# Large ribosomal subunit protein uL5 (JEQ12_010112), Ovis aries

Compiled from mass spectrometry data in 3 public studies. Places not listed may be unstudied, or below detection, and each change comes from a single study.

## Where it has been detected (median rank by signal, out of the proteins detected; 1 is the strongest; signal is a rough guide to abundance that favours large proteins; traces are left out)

• liver | #660 of 4800 (1 study)
• lymphatic muscle cells | #510 of 770 (1 study)

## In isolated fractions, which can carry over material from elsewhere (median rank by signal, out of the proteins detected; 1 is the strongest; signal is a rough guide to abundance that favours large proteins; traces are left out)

• amniotic epithelial cells, culture medium | #530 of 2400 (1 study)